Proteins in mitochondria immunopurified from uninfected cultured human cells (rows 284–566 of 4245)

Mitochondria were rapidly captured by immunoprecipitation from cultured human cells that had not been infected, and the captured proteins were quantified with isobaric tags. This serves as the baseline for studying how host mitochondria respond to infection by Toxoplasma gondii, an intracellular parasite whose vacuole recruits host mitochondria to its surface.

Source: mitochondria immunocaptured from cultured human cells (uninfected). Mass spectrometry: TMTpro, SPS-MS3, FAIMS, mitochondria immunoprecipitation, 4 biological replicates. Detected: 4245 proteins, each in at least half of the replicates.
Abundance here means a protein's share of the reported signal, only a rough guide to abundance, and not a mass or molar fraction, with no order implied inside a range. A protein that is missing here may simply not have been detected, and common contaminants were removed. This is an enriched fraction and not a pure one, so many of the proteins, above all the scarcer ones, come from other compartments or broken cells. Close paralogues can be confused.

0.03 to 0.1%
- AARS2 – Alanine--tRNA ligase, mitochondrial
- ABCF1 – ATP-binding cassette sub-family F member 1
- ACAD9 – Complex I assembly factor ACAD9, mitochondrial
- ACTG1 – Actin, cytoplasmic 2
- ALDH1L2 – Mitochondrial 10-formyltetrahydrofolate dehydrogenase
- ALDH6A1 – Methylmalonate-semialdehyde/malonate-semialdehyde dehydrogenase [acylating], mitochondrial
- ALDH9A1 – 4-trimethylaminobutyraldehyde dehydrogenase
- ALMS1 – Centrosome-associated protein ALMS1
- ALPL – Alkaline phosphatase, tissue-nonspecific isozyme
- APOOL – MICOS complex subunit MIC27
- ASPH – Aspartyl/asparaginyl beta-hydroxylase
- ATAD1 – Outer mitochondrial transmembrane helix translocase
- ATP5IF1 – ATPase inhibitor, mitochondrial
- ATP5MG – ATP synthase F(0) complex subunit g, mitochondrial
- ATP5MK – ATP synthase F(0) complex subunit k, mitochondrial
- ATP5PB – ATP synthase peripheral stalk subunit b, mitochondrial
- BCAS2 – Pre-mRNA-splicing factor SPF27
- BCAT2 – Branched-chain-amino-acid aminotransferase, mitochondrial
- BSG – Basigin
- CALR – Calreticulin
- CAT – Catalase
- CCDC127 – Coiled-coil domain-containing protein 127
- CCDC47 – PAT complex subunit CCDC47
- CCDC51 – Mitochondrial potassium channel
- CCDC86 – Coiled-coil domain-containing protein 86
- CD44 – CD44 antigen
- CENPF – Centromere protein F
- CEP128 – Centrosomal protein of 128 kDa
- CHCHD1 – Small ribosomal subunit protein mS37
- CHCHD6 – MICOS complex subunit MIC25
- CLPP – ATP-dependent Clp protease proteolytic subunit, mitochondrial
- CMC2 – COX assembly mitochondrial protein 2 homolog
- CNP – 2',3'-cyclic-nucleotide 3'-phosphodiesterase
- CNPY2 – Protein canopy homolog 2
- COA3 – Cytochrome c oxidase assembly factor 3 homolog, mitochondrial
- COA4 – Cytochrome c oxidase assembly factor 4 homolog, mitochondrial
- COA6 – Cytochrome c oxidase assembly factor 6 homolog
- COL5A1 – Collagen alpha-1(V) chain
- COX7C – Cytochrome c oxidase subunit 7C, mitochondrial
- CPOX – Oxygen-dependent coproporphyrinogen-III oxidase, mitochondrial
- CPT2 – Carnitine O-palmitoyltransferase 2, mitochondrial
- CYC1 – Cytochrome c1, heme protein, mitochondrial
- DAP3 – Small ribosomal subunit protein mS29
- DARS2 – Aspartate--tRNA ligase, mitochondrial
- DBT – Lipoamide acyltransferase component of branched-chain alpha-keto acid dehydrogenase complex, mitochondrial
- DDX17 – Probable ATP-dependent RNA helicase DDX17
- DDX21 – Nucleolar RNA helicase 2
- DDX27 – Probable ATP-dependent RNA helicase DDX27
- DDX28 – Probable ATP-dependent RNA helicase DDX28
- DDX3X – ATP-dependent RNA helicase DDX3X
- DDX41 – Probable ATP-dependent RNA helicase DDX41
- DDX56 – Probable ATP-dependent RNA helicase DDX56
- DHRS4 – Dehydrogenase/reductase SDR family member 4
- DHX30 – ATP-dependent RNA helicase DHX30
- DIABLO – Diablo IAP-binding mitochondrial protein
- DNAJA3 – DnaJ homolog subfamily A member 3, mitochondrial
- DNTTIP2 – Deoxynucleotidyltransferase terminal-interacting protein 2
- DSP – Desmoplakin
- DTYMK – Thymidylate kinase
- DUT – Deoxyuridine 5'-triphosphate nucleotidohydrolase, mitochondrial
- EARS2 – Nondiscriminating glutamyl-tRNA synthetase EARS2, mitochondrial
- ECH1 – Delta(3,5)-Delta(2,4)-dienoyl-CoA isomerase, mitochondrial
- EIF2S1 – Eukaryotic translation initiation factor 2 subunit 1
- EIF2S2 – Eukaryotic translation initiation factor 2 subunit 2
- EIF4A3 – Eukaryotic initiation factor 4A-III
- ERAL1 – GTPase Era, mitochondrial
- ETHE1 – Persulfide dioxygenase ETHE1, mitochondrial
- EXD2 – Exonuclease 3'-5' domain-containing protein 2
- FAM32A – Protein FAM32A
- FDX1 – Adrenodoxin, mitochondrial
- FDX2 – Ferredoxin-2, mitochondrial
- FIP1L1 – Pre-mRNA 3'-end-processing factor FIP1
- FUBP3 – Far upstream element-binding protein 3
- G3BP1 – Ras GTPase-activating protein-binding protein 1
- G3BP2 – Ras GTPase-activating protein-binding protein 2
- GALNT2 – Polypeptide N-acetylgalactosaminyltransferase 2
- GANAB – Neutral alpha-glucosidase AB
- GARS1 – Glycine--tRNA ligase
- GCSH – Glycine cleavage system H protein, mitochondrial
- GLRX5 – Glutaredoxin-related protein 5, mitochondrial
- GNL2 – Nucleolar GTP-binding protein 2
- GOLGB1 – Golgin subfamily B member 1
- GPATCH1 – G patch domain-containing protein 1
- GPX1 – Glutathione peroxidase 1
- GRPEL2 – GrpE protein homolog 2, mitochondrial
- GTF2B – Transcription initiation factor IIB
- H1-10 – Histone H1.10
- HADH – Hydroxyacyl-coenzyme A dehydrogenase, mitochondrial
- HAGH – Hydroxyacylglutathione hydrolase, mitochondrial
- HARS2 – Histidine--tRNA ligase, mitochondrial
- HAX1 – HCLS1-associated protein X-1
- HIBCH – 3-hydroxyisobutyryl-CoA hydrolase, mitochondrial
- HINT2 – Adenosine 5'-monophosphoramidase HINT2
- HK2 – Hexokinase-2
- HMMR – Hyaluronan mediated motility receptor
- HNRNPA1/HNRNPA1L3 – Heterogeneous nuclear ribonucleoprotein A1
- HNRNPAB – Heterogeneous nuclear ribonucleoprotein A/B
- HNRNPD – Heterogeneous nuclear ribonucleoprotein D0
- HNRNPDL – Heterogeneous nuclear ribonucleoprotein D-like
- HNRNPR – Heterogeneous nuclear ribonucleoprotein R
- HPDL – 4-hydroxyphenylpyruvate dioxygenase-like protein
- HSD17B10 – 3-hydroxyacyl-CoA dehydrogenase type-2
- HSDL2 – Hydroxysteroid dehydrogenase-like protein 2
- HTRA2 – Serine protease HTRA2, mitochondrial
- HYOU1 – Hypoxia up-regulated protein 1
- IDH2 – Isocitrate dehydrogenase [NADP], mitochondrial
- ILF3 – Interleukin enhancer-binding factor 3
- ISCA1 – Iron-sulfur cluster assembly 1 homolog, mitochondrial
- ISCU – Iron-sulfur cluster assembly enzyme ISCU
- IVD – Isovaleryl-CoA dehydrogenase, mitochondrial
- LARP4 – La-related protein 4
- LMNB2 – Lamin-B2
- LRPAP1 – Alpha-2-macroglobulin receptor-associated protein
- LYRM4 – LYR motif-containing protein 4
- LYRM7 – Complex III assembly factor LYRM7
- MACROD1 – ADP-ribose glycohydrolase MACROD1
- MANF – Mesencephalic astrocyte-derived neurotrophic factor
- MATR3 – Matrin-3
- MAVS – Mitochondrial antiviral-signaling protein
- MCAT – Malonyl-CoA-acyl carrier protein transacylase, mitochondrial
- ME2 – NAD-dependent malic enzyme, mitochondrial
- MFN2 – Mitofusin-2
- MIA3 – Transport and Golgi organization protein 1 homolog
- MIEF1 – Mitochondrial ribosome and complex I assembly factor AltMIEF1
- MIPEP – Mitochondrial intermediate peptidase
- MMAB – Corrinoid adenosyltransferase MMAB
- MMTAG2 – Multiple myeloma tumor-associated protein 2
- MORF4L2 – Mortality factor 4-like protein 2
- MPST – 3-mercaptopyruvate sulfurtransferase
- MRM3 – rRNA methyltransferase 3, mitochondrial
- MRPL13 – Large ribosomal subunit protein uL13m
- MRPL15 – Large ribosomal subunit protein uL15m
- MRPL20 – Large ribosomal subunit protein bL20m
- MRPL21 – Large ribosomal subunit protein bL21m
- MRPL22 – Large ribosomal subunit protein uL22m
- MRPL23 – Large ribosomal subunit protein uL23m
- MRPL27 – Large ribosomal subunit protein bL27m
- MRPL28 – Large ribosomal subunit protein bL28m
- MRPL30 – Large ribosomal subunit protein uL30m
- MRPL32 – Large ribosomal subunit protein bL32m
- MRPL34 – Large ribosomal subunit protein bL34m
- MRPL35 – Large ribosomal subunit protein bL35m
- MRPL38 – Large ribosomal subunit protein mL38
- MRPL40 – Large ribosomal subunit protein mL40
- MRPL41 – Large ribosomal subunit protein mL41
- MRPL44 – Large ribosomal subunit protein mL44
- MRPL46 – Large ribosomal subunit protein mL46
- MRPL47 – Large ribosomal subunit protein uL29m
- MRPL50 – Large ribosomal subunit protein mL50
- MRPL51 – Large ribosomal subunit protein mL51
- MRPL55 – Large ribosomal subunit protein mL55
- MRPL57 – Large ribosomal subunit protein mL63
- MRPL58 – Large ribosomal subunit protein mL62
- MRPS10 – Small ribosomal subunit protein uS10m
- MRPS11 – Small ribosomal subunit protein uS11m
- MRPS18A – Large ribosomal subunit protein mL66
- MRPS30 – Large ribosomal subunit protein mL65
- MRPS34 – Small ribosomal subunit protein mS34
- MRPS35 – Small ribosomal subunit protein mS35
- MRPS6 – Small ribosomal subunit protein bS6m
- MSRB2 – Methionine-R-sulfoxide reductase B2, mitochondrial
- MTDH – Protein LYRIC
- MTFR1 – Mitochondrial fission regulator 1
- MTHFS – 5-formyltetrahydrofolate cyclo-ligase
- MTIF2 – Translation initiation factor IF-2, mitochondrial
- MYOF – Myoferlin
- NAT10 – RNA cytidine acetyltransferase
- NDUFA10 – NADH dehydrogenase [ubiquinone] 1 alpha subcomplex subunit 10, mitochondrial
- NDUFA12 – NADH dehydrogenase [ubiquinone] 1 alpha subcomplex subunit 12
- NDUFA4 – Cytochrome c oxidase subunit NDUFA4
- NDUFAF4 – NADH dehydrogenase [ubiquinone] 1 alpha subcomplex assembly factor 4
- NDUFB11 – NADH dehydrogenase [ubiquinone] 1 beta subcomplex subunit 11, mitochondrial
- NDUFB3 – NADH dehydrogenase [ubiquinone] 1 beta subcomplex subunit 3
- NDUFB7 – NADH dehydrogenase [ubiquinone] 1 beta subcomplex subunit 7
- NDUFB9 – NADH dehydrogenase [ubiquinone] 1 beta subcomplex subunit 9
- NDUFS3 – NADH dehydrogenase [ubiquinone] iron-sulfur protein 3, mitochondrial
- NDUFS4 – NADH dehydrogenase [ubiquinone] iron-sulfur protein 4, mitochondrial
- NDUFS5 – NADH dehydrogenase [ubiquinone] iron-sulfur protein 5
- NDUFS6 – NADH dehydrogenase [ubiquinone] iron-sulfur protein 6, mitochondrial
- NDUFV1 – NADH dehydrogenase [ubiquinone] flavoprotein 1, mitochondrial
- NDUFV2 – NADH dehydrogenase [ubiquinone] flavoprotein 2, mitochondrial
- NGRN – Neugrin
- NIFK – MKI67 FHA domain-interacting nucleolar phosphoprotein
- NIT2 – Omega-amidase NIT2
- NOA1 – Nitric oxide-associated protein 1
- NOB1 – RNA-binding protein NOB1
- NOL12 – Nucleolar protein 12
- NOL7 – U3 small nucleolar RNA-associated protein NOL7
- NOLC1 – Nucleolar and coiled-body phosphoprotein 1
- NOP14 – Nucleolar protein 14
- NUCB1 – Nucleobindin-1
- NUFIP2 – FMR1-interacting protein NUFIP2
- NUSAP1 – Nucleolar and spindle-associated protein 1
- OAT – Ornithine aminotransferase, mitochondrial
- ODF2 – Outer dense fiber protein 2
- OGDH – 2-oxoglutarate dehydrogenase complex component E1
- PAM16 – Mitochondrial import inner membrane translocase subunit TIM16
- PCK2 – Phosphoenolpyruvate carboxykinase [GTP], mitochondrial
- PCNT – Pericentrin
- PGAM5 – Serine/threonine-protein phosphatase PGAM5, mitochondrial
- PGRMC1 – Membrane-associated progesterone receptor component 1
- PITRM1 – Presequence protease, mitochondrial
- PMPCB – Mitochondrial-processing peptidase subunit beta
- PNN – Pinin
- PPIB – Peptidyl-prolyl cis-trans isomerase B
- PRC1 – Protein regulator of cytokinesis 1
- PRP4K – Serine/threonine-protein kinase PRP4 homolog
- PRPF19 – Pre-mRNA-processing factor 19
- PRPF31 – U4/U6 small nuclear ribonucleoprotein Prp31
- PSIP1 – PC4 and SFRS1-interacting protein
- PTCD1 – Pentatricopeptide repeat-containing protein 1, mitochondrial
- PTCD3 – Small ribosomal subunit protein mS39
- PYCR1 – Pyrroline-5-carboxylate reductase 1, mitochondrial
- PYCR2 – Pyrroline-5-carboxylate reductase 2
- RAB1A – Ras-related protein Rab-1A
- RACGAP1 – Rac GTPase-activating protein 1
- RALY – RNA-binding protein Raly
- RANBP2 – E3 SUMO-protein ligase RanBP2
- RBM39 – RNA-binding protein 39
- RBMX – RNA-binding motif protein, X chromosome
- RCN1 – Reticulocalbin-1
- RIMS1 – Regulating synaptic membrane exocytosis protein 1
- RMDN1 – Regulator of microtubule dynamics protein 1
- RP9 – Retinitis pigmentosa 9 protein
- RPL12 – Large ribosomal subunit protein uL11
- RPL13 – Large ribosomal subunit protein eL13
- RPL13A/RPL13AP3 – Large ribosomal subunit protein uL13
- RPL21 – Large ribosomal subunit protein eL21
- RPL22 – Large ribosomal subunit protein eL22
- RPL22L1 – Ribosomal protein eL22-like
- RPL30 – Large ribosomal subunit protein eL30
- RPL35 – Large ribosomal subunit protein uL29
- RPL36A – Large ribosomal subunit protein eL42
- RPL4 – Large ribosomal subunit protein uL4
- RPL8 – Large ribosomal subunit protein uL2
- RPN1 – Dolichyl-diphosphooligosaccharide--protein glycosyltransferase subunit 1
- RPS12 – Small ribosomal subunit protein eS12
- RPS13 – Small ribosomal subunit protein uS15
- RPS20 – Small ribosomal subunit protein uS10
- RPS24 – Small ribosomal subunit protein eS24
- RPS26/RPS26P11 – Small ribosomal subunit protein eS26
- RPS27 – Small ribosomal subunit protein eS27
- RPS28 – Small ribosomal subunit protein eS28
- RPS3 – Small ribosomal subunit protein uS3
- RRP36 – Ribosomal RNA processing protein 36 homolog
- RTN4IP1 – NAD(P)H oxidoreductase RTN4IP1, mitochondrial
- SCAF11 – Protein SCAF11
- SDHAF2 – Succinate dehydrogenase assembly factor 2, mitochondrial
- SDHAF3 – Succinate dehydrogenase assembly factor 3, mitochondrial
- SFPQ – Splicing factor, proline- and glutamine-rich
- SFXN3 – Sideroflexin-3
- SLC25A11 – Mitochondrial 2-oxoglutarate/malate carrier protein
- SLC25A24 – Mitochondrial adenyl nucleotide antiporter SLC25A24
- SLC25A6 – ADP/ATP translocase 3
- SMARCA5 – SWI/SNF-related matrix-associated actin-dependent regulator of chromatin subfamily A member 5
- SMC1A – Structural maintenance of chromosomes protein 1A
- SMOC1 – SPARC-related modular calcium-binding protein 1
- SNU13 – NHP2-like protein 1
- SOD2 – Superoxide dismutase [Mn], mitochondrial
- SON – Protein SON
- SPTAN1 – Spectrin alpha chain, non-erythrocytic 1
- SPTBN1 – Spectrin beta chain, non-erythrocytic 1
- SRP14 – Signal recognition particle 14 kDa protein
- SRP9 – Signal recognition particle 9 kDa protein
- SRRM1 – Serine/arginine repetitive matrix protein 1
- SUCLG1 – Succinate--CoA ligase [ADP/GDP-forming] subunit alpha, mitochondrial
- SUMF2 – Inactive C-alpha-formylglycine-generating enzyme 2
- SURF1 – Surfeit locus protein 1
- TARS2 – Threonine--tRNA ligase, mitochondrial
- TMA16 – Translation machinery-associated protein 16
- TPR – Nucleoprotein TPR
- TRIAP1 – TP53-regulated inhibitor of apoptosis 1
- TRUB2 – Pseudouridylate synthase TRUB2, mitochondrial
- TXNDC5 – Thioredoxin domain-containing protein 5
- UIMC1 – BRCA1-A complex subunit RAP80
- UPF3B – Regulator of nonsense transcripts 3B
- UQCC2 – Ubiquinol-cytochrome c reductase complex assembly factor 2
- UQCRH/UQCRHL – Cytochrome b-c1 complex subunit 6, mitochondrial
- UTP11 – Probable U3 small nucleolar RNA-associated protein 11
- UTP3 – Something about silencing protein 10
- VAPA – Vesicle-associated membrane protein-associated protein A
- ZFP91 – E3 ubiquitin-protein ligase ZFP91
- ZNF593 – Zinc finger protein 593